## Homo sapiens PDF, Peptide deformylase, mitochondrial (entries 1 to 176 of 353)

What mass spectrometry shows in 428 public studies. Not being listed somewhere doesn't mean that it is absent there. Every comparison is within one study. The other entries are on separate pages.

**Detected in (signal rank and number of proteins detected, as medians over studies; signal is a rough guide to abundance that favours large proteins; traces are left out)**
- SK-MEL-147 cells: no. 280 of 8000 (1 study)
- BLM cells: no. 350 of 7700 (1 study)
- NCI-H1975 cells: no. 460 of 7900 (1 study)
- jejunal enteroids: no. 750 of 6700 (1 study)
- LPS141 cells: no. 920 of 8200 (1 study)
- interventricular septum: no. 900 of 5400 (1 study)
- prostate tumor orthograft (Homo sapiens with Mus musculus): no. 660 of 3000 (1 study)
- skin tumor: no. 1200 of 6500 (1 study)
- jejunal mucosa: no. 1200 of 6400 (1 study)
- germinal vesicle oocytes: no. 1300 of 6000 (1 study)
- 2-cell embryo: no. 1300 of 6100 (1 study)
- blastocyst: no. 1400 of 5800 (1 study)
- kidney tubules: no. 1300 of 5000 (1 study)
- HepG2 cells: no. 1700 of 7000 (16 studies, middle half 1300 to 2300)
- jejunal enterocytes: no. 1600 of 6200 (1 study)
- soleus muscle: no. 1400 of 4700 (2 studies, 1200 to 1500)
- LNCaP cells: no. 1700 of 6300 (5 studies, 1200 to 2300)
- IMR-90 cells: no. 2000 of 7500 (1 study)
- pancreatic cancer cells: no. 1800 of 5900 (2 studies, 1500 to 2100)
- OPM-2 cells: no. 2100 of 8100 (1 study)
- OE33 cells: no. 1800 of 5500 (1 study)
- LP-1 cells: no. 2200 of 8100 (1 study)
- VL-17A cells: no. 1900 of 6100 (1 study)
- hepatocytes: no. 1500 of 3800 (6 studies, 1000 to 2100)
- kidney: no. 1900 of 5400 (2 studies, 1200 to 2600)
- RMG-1 cells: no. 1300 of 2500 (1 study)
- EBC-1 cells: no. 2200 of 7100 (1 study)
- MD55A3 cells: no. 2300 of 7700 (1 study)
- C3A cells: no. 1600 of 3400 (1 study)
- primary hepatocytes: no. 2000 of 5400 (2 studies, 1600 to 2400)
- MEG-01 cells: no. 2400 of 7300 (2 studies, 1700 to 3000)
- HCT-15 cells: no. 2000 of 5400 (1 study)
- skeletal muscle fibers: no. 1300 of 2200 (1 study)
- PSN1 cells: no. 2700 of 8900 (1 study)
- OV231 cells: no. 2500 of 7200 (1 study)
- CD8+ CAR-T cells: no. 2400 of 6400 (1 study)
- myospheres: no. 1500 of 2500 (1 study)
- liver: no. 2100 of 4900 (13 studies, middle half 2000 to 2900)
- MCF7-TR cells: no. 1700 of 3100 (1 study)
- prostate cancer cells: no. 2700 of 8400 (2 studies, 2400 to 3000)
- A431 cells: no. 2700 of 7900 (3 studies, 760 to 3000)
- KMS-34 cells: no. 2100 of 4700 (1 study)
- SK-N-BE(2) cells: no. 2700 of 7600 (1 study)
- DLD-1 cells: no. 2900 of 8900 (3 studies, 2800 to 3900)
- temporal cortex: no. 2300 of 5300 (1 study)
- cerebral cortex: no. 2500 of 6100 (2 studies, 1900 to 3100)
- SW620 cells: no. 2600 of 6800 (3 studies)
- left ventricle myocardium: no. 1700 of 2800 (1 study)
- hepatocyte spheroids: no. 1900 of 3700 (1 study)
- mobilized peripheral blood CD34+ cells: no. 2900 of 8300 (1 study)
- CD4+ CAR-T cells: no. 2300 of 5100 (1 study)
- 22Rv1 cells: no. 2400 of 5400 (4 studies, 2100 to 3100)
- medulloblastoma tumor: no. 3000 of 8300 (1 study)
- K562 cells: no. 2800 of 7100 (11 studies, middle half 2700 to 4100)
- thoracic aorta: no. 2700 of 6800 (1 study)
- heart: no. 2100 of 4200 (1 study)
- enteroids: no. 2700 of 6300 (1 study)
- skeletal muscle: no. 2300 of 4400 (4 studies, 920 to 2800)
- HAP1 cells: no. 2900 of 7100 (5 studies, 1500 to 4300)
- BE(2)-C cells: no. 3000 of 7400 (1 study)
- cancer cell lines: no. 2900 of 7300 (1 study)
- CA1 region of hippocampus: no. 2500 of 5300 (1 study)
- cultured cancer cells: no. 3200 of 8300 (1 study)
- liver metastasis: no. 3000 of 7000 (1 study)
- adipocytes: no. 2000 of 3000 (1 study)
- exocrine pancreas: no. 2900 of 6700 (1 study)
- U251 cells: no. 2900 of 6600 (2 studies, 2200 to 3600)
- LM3 cells: no. 2600 of 5300 (1 study)
- lung adenocarcinoma cells: no. 3000 of 7100 (2 studies, 2000 to 4000)
- Flp-In T-REx 293 cells: no. 3300 of 8300 (1 study)
- SW1463 cells: no. 3300 of 8600 (1 study)
- HaCaT cells (Homo sapiens with Human alphaherpesvirus 1): no. 2900 of 6600 (1 study)
- colorectal tumor: no. 3200 of 8000 (2 studies, 2600 to 3900)
- NCI-H292 cells: no. 2800 of 6000 (1 study)
- leukemic stem/progenitor cells: no. 3200 of 7800 (1 study)
- A375 cells: no. 3300 of 8000 (5 studies, 2300 to 4600)
- melanoma cells: no. 3100 of 7400 (1 study)
- colon organoids: no. 3200 of 7500 (1 study)
- MCF-7 cells: no. 3000 of 6700 (18 studies, middle half 2200 to 3400)
- colon goblet cells: no. 3000 of 6800 (1 study)
- skin fibroblasts: no. 3200 of 7300 (2 studies, 2200 to 4100)
- LS1034 cells: no. 3300 of 7900 (1 study)
- Jurkat cells: no. 3200 of 7600 (6 studies, 200 to 4800)
- MIA PaCa-2 cells: no. 2900 of 6100 (7 studies, 1700 to 3500)
- hippocampus: no. 2600 of 4700 (2 studies)
- medulloblastoma: no. 3300 of 7700 (2 studies, 2900 to 3600)
- Caco-2 cells: no. 3000 of 6300 (2 studies, 1900 to 4100)
- glioblastoma primary cells: no. 2100 of 3200 (1 study)
- Ewing sarcoma xenograft tumors (Homo sapiens with Mus musculus): no. 2800 of 5600 (1 study)
- A549 cells: no. 3300 of 7300 (13 studies, middle half 2500 to 3600)
- A2780 cells: no. 3300 of 7600 (2 studies, 3200 to 3500)
- DU145 cells: no. 3000 of 6200 (2 studies, 2700 to 3300)
- perirhinal cortex: no. 2700 of 4900 (1 study)
- occipital artery: no. 2500 of 4200 (1 study)
- H460 cells: no. 3100 of 6500 (1 study)
- LS180 cells: no. 4100 of 11000 (1 study)
- Huh7 cells: no. 3400 of 7500 (8 studies, middle half 2700 to 4300)
- cervical squamous cell carcinoma cells: no. 3100 of 6300 (1 study)
- T-REx-293 cells: no. 3700 of 8900 (1 study)
- SiHa cells (Homo sapiens with Human papillomavirus type 16): no. 2500 of 3900 (1 study)
- intestinal organoid monolayers (Homo sapiens with microbial community): no. 3200 of 6300 (1 study)
- iPSC-derived cardiomyocytes: no. 3700 of 8800 (2 studies)
- HEK293T cells: no. 3400 of 7100 (20 studies, middle half 2900 to 4100)
- HT-1080 cells: no. 3700 of 8500 (2 studies, 3600 to 3800)
- iPSC-derived neurons: no. 3500 of 7500 (2 studies, 2900 to 4100)
- vertebra bone marrow: no. 3000 of 5400 (1 study)
- transplanted colon organoids: no. 2700 of 4700 (1 study)
- H1299 cells: no. 3500 of 7500 (2 studies, 2800 to 4200)
- T47D cells: no. 3100 of 5900 (3 studies, 2300 to 3300)
- HCT116 cells: no. 3300 of 6700 (15 studies, middle half 2900 to 3800)
- bladder cancer cell lines: no. 2800 of 4900 (1 study)
- prostate cancer organoids: no. 3400 of 7100 (1 study)
- SK-MEL-2 cells: no. 3300 of 6600 (1 study)
- 1321N1 cells: no. 4300 of 11000 (1 study)
- A549-ACE2 cells (Homo sapiens with Severe acute respiratory syndrome coronavirus 2): no. 3100 of 5700 (1 study)
- RD cells: no. 3600 of 7700 (2 studies, 2700 to 4600)
- trophectoderm-like cells: no. 3900 of 8600 (1 study)
- U-87 MG cells: no. 3700 of 7900 (2 studies, 2800 to 4600)
- Capan-2 cells: no. 2900 of 4900 (1 study)
- HL-60 cells: no. 3200 of 5700 (3 studies, 3000 to 4000)
- colon: no. 2900 of 4600 (2 studies, 2600 to 3100)
- intestinal epithelial cell monolayers: no. 3100 of 5500 (1 study)
- RH36 cells: no. 2800 of 4300 (1 study)
- glioblastoma cells: no. 3400 of 6400 (3 studies, 2100 to 5300)
- EA.hy926 cells: no. 3800 of 7900 (2 studies, 3600 to 3900)
- fibroblasts: no. 3700 of 7600 (1 study)
- SW480 cells: no. 3900 of 8200 (4 studies, 1900 to 4600)
- AML cells: no. 3500 of 6600 (1 study)
- HaCaT cells: no. 3900 of 8400 (3 studies, 3200 to 4900)
- gastric cancer cell lines: no. 3700 of 7500 (1 study)
- Calu-3 cells: no. 3700 of 7400 (2 studies, 3600 to 3800)
- DKFZ-BT40 cells: no. 3200 of 5600 (1 study)
- H4 cells: no. 3100 of 5100 (1 study)
- breast tumor: no. 3300 of 5700 (2 studies, 2400 to 4200)
- right atrium: no. 3100 of 5200 (1 study)
- Merkel cell carcinoma xenograft tumor (Homo sapiens with Mus musculus): no. 4500 of 11000 (1 study)
- MM.1S cells: no. 3600 of 6900 (4 studies, 1900 to 5700)
- KM12 cells: no. 2800 of 4300 (1 study)
- SU.86.86 cells: no. 3900 of 7900 (1 study)
- Calu-3 cells (Homo sapiens with Severe acute respiratory syndrome coronavirus 2): no. 3800 of 7500 (2 studies, 3700 to 3800)
- kidney cortex: no. 3400 of 6200 (1 study)
- PEO1 cells: no. 3500 of 6300 (1 study)
- A549 cells (Homo sapiens with Influenza A virus): no. 3700 of 7100 (2 studies, 3600 to 3800)
- rectal cancer: no. 2800 of 4000 (1 study)
- SNU-423 cells: no. 3600 of 6600 (1 study)
- iPSC-derived astrocytes: no. 3700 of 6900 (2 studies, 2900 to 4500)
- myocardium: no. 3500 of 6000 (1 study)
- Ramos cells: no. 3600 of 6600 (1 study)
- colorectal cancer organoids: no. 3600 of 6400 (1 study)
- SEM cells: no. 4100 of 8100 (1 study)
- PANC-1 cells: no. 4000 of 7800 (3 studies, 3300 to 5800)
- H441 cells: no. 4000 of 7700 (2 studies, 3800 to 4200)
- A549-ACE2 cells (Homo sapiens with Severe acute respiratory syndrome-related coronavirus): no. 3400 of 5700 (1 study)
- 143B cells: no. 3100 of 4500 (1 study)
- DKFZ-BT66 cells: no. 3400 of 5700 (1 study)
- LS174T cells: no. 3500 of 6000 (1 study)
- Huh7 cells (Homo sapiens with Severe acute respiratory syndrome coronavirus 2): no. 4000 of 7600 (1 study)
- NCI-H2030 cells: no. 3400 of 5600 (2 studies, 3300 to 3600)
- HEK293 cells: no. 3900 of 7300 (21 studies, middle half 3200 to 4500)
- A549-ACE2 cells: no. 3500 of 5700 (1 study)
- substantia nigra: no. 3300 of 5200 (1 study)
- left ventricle: no. 3800 of 6700 (2 studies, 3700 to 3900)
- entorhinal cortex: no. 3200 of 4800 (1 study)
- induced hepatocytes: no. 3500 of 5900 (1 study)
- Caco-2 cells (Homo sapiens with Severe acute respiratory syndrome coronavirus 2): no. 3200 of 4900 (3 studies, 3000 to 4100)
- skin organoid epidermis: no. 3900 of 7100 (1 study)
- MCF10A cells: no. 3900 of 7300 (4 studies, 2700 to 5300)
- N/TERT-1 keratinocytes: no. 3800 of 6900 (1 study)
- iPSC-derived dopaminergic neurons: no. 4400 of 8800 (1 study)
- HT-29 cells: no. 4300 of 8300 (4 studies, 3500 to 4700)
- SK-MEL-28 cells: no. 4900 of 11000 (1 study)
- induced pluripotent stem cells: no. 4200 of 7800 (8 studies, middle half 3300 to 4700)
- granulosa cells: no. 3200 of 4600 (1 study)
- OECM-1 cells: no. 3900 of 6700 (1 study)
- pelvis bone marrow: no. 3500 of 5500 (1 study)
- bone marrow mesenchymal stromal cells: no. 3600 of 5800 (1 study)